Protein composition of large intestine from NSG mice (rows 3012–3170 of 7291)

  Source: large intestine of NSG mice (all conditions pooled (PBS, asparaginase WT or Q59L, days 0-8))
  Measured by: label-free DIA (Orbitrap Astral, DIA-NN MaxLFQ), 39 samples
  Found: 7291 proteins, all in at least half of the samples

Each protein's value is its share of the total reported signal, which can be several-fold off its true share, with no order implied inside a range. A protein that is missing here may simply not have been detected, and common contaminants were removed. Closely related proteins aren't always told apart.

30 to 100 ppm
APOBEC1 complementation factor (A1cf); Arylacetamide deacetylase (Aadac); Acyl-CoA-binding domain-containing protein 5 (Acbd5); Aldo-keto reductase family 1 member B7 (Akr1b7); Aldo-keto reductase a (Akr1c12); Aldehyde dehydrogenase family 3 member B1 (Aldh3b1); N-acetylglucosamine-6-phosphate deacetylase (Amdhd2); Aminomethyltransferase, mitochondrial (Amt); Ankyrin repeat and SAM domain-containing protein 4B (Anks4b); Arginine and glutamate-rich protein 1 (Arglu1); Rho GDP-dissociation inhibitor 2 (Arhgdib); V-type proton ATPase subunit S1 (Atp6ap1); Advillin (Avil); Beta-1,4-galactosyltransferase 4 (B4galt4); BRISC and BRCA1-A complex member 1 (Babam1); Bcl-2-like protein 1 (Bcl2l1); Bcl-2-like protein 13 (Bcl2l13); BRO1 domain-containing protein BROX (Brox); B box and SPRY domain-containing protein (Bspry); Butyrophilin-like protein 1 (Btnl1); Calpain-5 (Capn5); Phosphatidate cytidylyltransferase 1 (Cds1); Ceramide transfer protein (Cert1); Calcium homeostasis endoplasmic reticulum protein (Cherp).
Cholesin (Chlsn); Conserved oligomeric Golgi complex subunit 3 (Cog3); Heme A synthase COX15 (Cox15); Cleavage stimulation factor subunit 1 (Cstf1); CTP synthase 2 (Ctps2); DDB1- and CUL4-associated factor 8 (Dcaf8); Triacylglycerol hydrolase DDHD2 (Ddhd2); Dehydrogenase/reductase SDR family member 7B (Dhrs7b); DnaJ homolog subfamily C member 2 (Dnajc2); tRNA-dihydrouridine(47) synthase [NAD(P)(+)]-like (Dus3l); Dual specificity tyrosine-phosphorylation-regulated kinase 1A (Dyrk1a); Endothelin-converting enzyme 1 (Ece1); Eukaryotic translation elongation factor 1 epsilon-1 (Eef1e1); Protein EFR3 homolog A (Efr3a); Epidermal growth factor receptor (Egfr); Exosome complex component RRP43 (Exosc8); Exosome complex component RRP45 (Exosc9); Oxaloacetate tautomerase Fahd2a, mitochondrial (Fahd2a); F-box only protein 22 (Fbxo22); F-BAR domain only protein 2 (Fcho2); FK506-binding protein 15 (Fkbp15); Ferritin light chain 1 (Ftl1); Galactocerebrosidase (Galc); GTPase-activating protein and VPS9 domain-containing protein 1 (Gapvd1).
Golgi-specific brefeldin A-resistance guanine nucleotide exchange factor 1 (Gbf1); GRB10-interacting GYF protein 2 (Gigyf2); Guanine nucleotide-binding protein G(z) subunit alpha (Gnaz); Golgin subfamily A member 7 (Golga7); Protein GPR107 (Gpr107); Glutathione peroxidase 7 (Gpx7); GTP-binding protein 4 (Gtpbp4); Guanylate cyclase soluble subunit alpha-1 (Gucy1a1); H2B.U histone 2 (H2bu2); Adenosine 5'-monophosphoramidase HINT3 (Hint3); Protein Hook homolog 3 (Hook3); Heat shock 70 kDa protein 13 (Hspa13); Hydroxylysine kinase (Hykk); Inositol polyphosphate-5-phosphatase A (Inpp5a); Intersectin-1 (Itsn1); Protein IWS1 homolog (Iws1); Kinesin-like protein KIF2A (Kif2a); Laminin subunit alpha-2 (Lama2); LEM domain-containing protein 2 (Lemd2); Galectin-3-binding protein (Lgals3bp); Lipase member H (Liph); Leucyl-cystinyl aminopeptidase (Lnpep); Leucine zipper transcription factor-like protein 1 (Lztfl1); 7SK snRNA methylphosphate capping enzyme (Mepce).
Mitofusin-1 (Mfn1); Calcium uptake protein 1, mitochondrial (Micu1); Large ribosomal subunit protein bL17m (Mrpl17); Small ribosomal subunit protein uS2m (Mrps2); Small ribosomal subunit protein mS25 (Mrps25); Ribosome-recycling factor, mitochondrial (Mrrf); Unconventional myosin-X (Myo10); Unconventional myosin-Va (Myo5a); NEDD8-activating enzyme E1 regulatory subunit (Nae1); RNA cytidine acetyltransferase (Nat10); Neurobeachin (Nbea); Neutral cholesterol ester hydrolase 1 (Nceh1); Adaptin ear-binding coat-associated protein 2 (Necap2); Serine/threonine-protein kinase Nek9 (Nek9); Neuropilin-2 (Nrp2); ADP-ribose pyrophosphatase, mitochondrial (Nudt9); UDP-N-acetylglucosamine--peptide N-acetylglucosaminyltransferase 110 kDa subunit (Ogt); Oxysterol-binding protein-related protein 2 (Osbpl2); cGMP-dependent 3',5'-cyclic phosphodiesterase (Pde2a); Myomegalin (Pde4dip); Phytanoyl-CoA dioxygenase, peroxisomal (Phyh); Phosphatidylinositol 4-kinase alpha (Pi4ka); Phosphatidylinositol 3-kinase catalytic subunit type 3 (Pik3c3); Serine/threonine-protein kinase N2 (Pkn2).
1-phosphatidylinositol 4,5-bisphosphate phosphodiesterase (Plcb4); Pleckstrin homology domain-containing family O member 2 (Plekho2); Calcium-independent phospholipase A2-gamma (Pnpla8); Protein O-glucosyltransferase 1 (Poglut1); Polymerase delta-interacting protein 3 (Poldip3); Protein phosphatase 1H (Ppm1h); Serine/threonine-protein phosphatase 4 catalytic subunit (Ppp4c); Lysosomal thioesterase PPT2 (Ppt2); cGMP-dependent protein kinase 1 (Prkg1); Small ribosomal subunit protein mS39 (Ptcd3); Receptor-type tyrosine-protein phosphatase F (Ptprf); Receptor-type tyrosine-protein phosphatase gamma (Ptprg); Receptor-type tyrosine-protein phosphatase zeta (Ptprz1); Pyridine nucleotide-disulfide oxidoreductase domain-containing protein 2 (Pyroxd2); Ribonucleoprotein PTB-binding 1 (Raver1); RNA binding protein fox-1 homolog 1 (Rbfox1); Pre-mRNA-splicing factor RBM22 (Rbm22); Receptor expression-enhancing protein 6 (Reep6); Refilin-B (Rflnb); GTP-binding protein Rheb (Rheb); Receptor-interacting serine/threonine-protein kinase 1 (Ripk1); Ribonuclease 4 (Rnase4); Ribonuclease T2-A (Rnaset2a/Rnaset2b); RING finger protein 214 (Rnf214).
NAD(P)H oxidoreductase RTN4IP1, mitochondrial (Rtn4ip1); U4/U6.U5 tri-snRNP-associated protein 1 (Sart1); Sodium channel protein type 7 subunit alpha (Scn7a); Splicing factor 3B subunit 5 (Sf3b5); Solute carrier family 38 member 10 (Slc38a10); Anion exchange protein 2 (Slc4a2); Solute carrier family 22 member 18 (Slc67a1); Stromal membrane-associated protein 1 (Smap1); Small nuclear ribonucleoprotein-associated protein B (Snrpb); SNW domain-containing protein 1 (Snw1); Spartin (Spart); Serine palmitoyltransferase 1 (Sptlc1); Type 2 lactosamine alpha-2,3-sialyltransferase (St3gal6); Double-stranded RNA-binding protein Staufen homolog 1 (Stau1); Syntaxin-binding protein 6 (Stxbp6); ATP-dependent RNA helicase SUPV3L1, mitochondrial (Supv3l1); Tax1-binding protein 1 homolog (Tax1bp1); Testis-expressed protein 264 homolog (Tex264); Thrombospondin-1 (Thbs1); TIP41-like protein (Tiprl); Tropomodulin-1 (Tmod1); Protein O-mannosyl-transferase TMTC3 (Tmtc3); Protein disulfide-isomerase TMX3 (Tmx3); Tensin-2 (Tns2).
Torsin-1A-interacting protein 2 (Tor1aip2); TP53-binding protein 1 (Tp53bp1); Tumor protein D53 (Tpd52l1); Tumor protein p53-inducible protein 11 (Trp53i11); Pre-rRNA-processing protein TSR2 homolog (Tsr2); Golgi apparatus membrane protein TVP23 homolog B (Tvp23b); Alpha-taxilin (Txlna); Uridine-cytidine kinase-like 1 (Uckl1); Vacuolar protein sorting-associated protein VTA1 homolog (Vta1); WD repeat domain 36 (Wdr36); Pre-mRNA-splicing factor SYF1 (Xab2); Exportin-4 (Xpo4); ATP-dependent zinc metalloprotease YME1L1 (Yme1l1); Z-DNA-binding protein 1 (Zbp1); DBIRD complex subunit ZNF326 (Znf326).